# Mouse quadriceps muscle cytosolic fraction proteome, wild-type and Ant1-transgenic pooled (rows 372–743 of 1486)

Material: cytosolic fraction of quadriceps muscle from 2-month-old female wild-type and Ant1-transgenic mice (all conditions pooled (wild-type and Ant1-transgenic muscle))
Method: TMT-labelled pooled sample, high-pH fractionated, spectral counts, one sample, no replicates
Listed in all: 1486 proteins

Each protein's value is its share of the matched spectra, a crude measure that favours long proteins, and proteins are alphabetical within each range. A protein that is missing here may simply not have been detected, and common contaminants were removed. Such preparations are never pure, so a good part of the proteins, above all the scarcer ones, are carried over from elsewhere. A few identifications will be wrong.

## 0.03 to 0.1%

Aamdc
Acacb
Acadvl
Acot13
Actr1b
Actr3
Acy1
Adipoq
Adk
Adprhl1
Aimp1
Aimp2
Ak3
Aldh1l2
Ankrd2
Anxa1
Anxa4
Anxa7
Ap1b1
Aprt
Armt1
Art3
As3mt
Asrgl1
Atp1a1
Atp5f1c
Atp5pf
Atp5po
Bag3
Bcat2
Bckdha
Blvra
Bpgm
Bsg
Cacna1s
Cacna2d1
Calu
Capn2
Capn3
Cavin2
Cbr1
Cct3
Cct6a
Cct7
Ces1d
Cfl1
Cnbp
Cndp2
Cops2
Cops3
Cops4
Cops5
Cops6
Coq9
Cox5b
Cpox
Cpt1b
Csrp3
Ctsd
Cul2
Cul3
Cul4a
Cyrib
Czib
Dbt
Des
Dstn
Dync1i2
Ecpas
Eea1
Ehbp1l1
Ehd1
Eif2s2
Eif3j2
Eif4g1
Eif5
Eif5a
Eloc
Ephx2
Esd
Fabp5
Fga
Fkbp1a
Fkbp3
Fkbp4
Fscn1
Fubp1
Gda
Glo1
Glrx3
Gphn
Grb2
Grhpr
Gsta4
Hagh
Hibadh
Hnrnpa2b1
Hnrnpk
Hnrnpu
Hsd17b10
Hspa1a
Hspb2
Hspb3
Hspb7
Iars2
Idh3g
Ighg2b
Ipo7
Kif5b
Lama2
Lamb1
Lamc1
Mars1
Mat2a
Mccc1
Mccc2
Mif
Mmut
Mthfd1
Myl6
Nae1
Ndufv2
Nid1
Nnt
Nol3
Nqo1
Nqo2
Nutf2
Oat
Otub1
Oxsr1
Pacsin2
Pafah1b1
Pdcd5
Pdhx
Pdia4
Pdk2
Pdpr
Pepd
Pfn2
Pgp
Phpt1
Pitpna
Pitrm1
Plaa
Plpbp
Pls3
Pmpca
Ppa2
Ppid
Ppm1b
Ppp2r2a
Ppp5c
Prkacb
Prkar1a
Prmt1
Prps1
Psap
Psmb4
Psmb6
Psmb7
Psmd14
Psmd4
Psmd8
Psme1
Ptms
Qdpr
Rab1b
Rabggta
Rack1
Ran
Rnpep
Rps3
Rps4x
Rpsa
Rtn2
Sar1b
Scrn2
Serpina1a
Serpinc1
Serpinf2
Slc25a3
Sms
Snta1
Spag9
Stac3
Stbd1
Strap
Suox
Syncrip
Synm
Sypl2
Tagln
Tagln2
Tnnc1
Tnnt2
Tnnt3
Tpm3
Tpm4
Ttr
Tuba1a
Tuba8
Tubb5
Txn
Uba3
Ube2n
Ube2v1
Uchl3
Uqcrb
Uqcrfs1
Uqcrh
Usp14
Usp15
Usp47
Vdac2
Wars1
Xdh
Xpnpep1
Xpo1
Ybx1
Ybx3
Ywhah
Ywhaq

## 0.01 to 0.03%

Abce1
Acadsb
Acly
Acp1
Actb
Actr1a
Actr2
Adhfe1
Afm
Ahsa1
Aifm1
Akap12
Aldh18a1
Aldh1a1
Aldh5a1
Anp32a
Apip
Appl1
Arf3
Atp5me
Atp5pd
Atp6v1a
Bckdhb
Blvrb
Bola1
Bphl
C1qbp
Cand1
Canx
Cap2
Ccdc43
Cisd1
Cmpk1
Cops8
Coq8a
Cotl1
Cox4i1
Cox5a
Cox6b1
Cpped1
Crip2
Crk
Crot
Csrp1
Dbi
Dcn
Ddah2
Dhdh
Eif2s1
Eif2s3x
Eif3c
Eif3g
Eif3l
Eif4h
Elob
Epb41l2
Etfdh
F13a1
F2
Fahd1
Fdps
Fgb
Fgg
Ganab
Gc
Gpcpd1
Gpt
Grpel1
Gstk1
Hint1
Hk1
Hmgcl
Hnrnpab
Hsdl2
Impa1
Jph2
Jsrp1
Kpna4
Kyat3
Map2k6
Mapre2
Marcks
Metap2
Mpst
Mtap
Mthfd2
Naa15
Naxd
Naxe
Nif3l1
Npepl1
Nudc
Nudt2
Ogn
Paics
Pank4
Pbxip1
Pcbp1
Pcmt1
Pdcd6ip
Pdia6
Pgam1
Pgm5
Phykpl
Plg
Plin4
Pmm2
Pmpcb
Pnp
Ppif
Ppp3r1
Psma2
Psmb2
Psmb3
Psmd9
Ptges3
Ptgr2
Ptma
Rab11b
Rad23a
Rnf123
Rnmt
Rps18
Rps3a
Rras2
Scp2
Septin2
Serpina1b
Sgta
Skp1
Sncg
Stat5b
Tbcb
Thnsl2
Tppp3
Tsfm
Txnrd2
Uba2
Ube2k
Ube2l3
Ube2m
Ube3a
Usp24
Vps29
Vps35
Vwa5a
Vwa8
Xirp1
Ywhab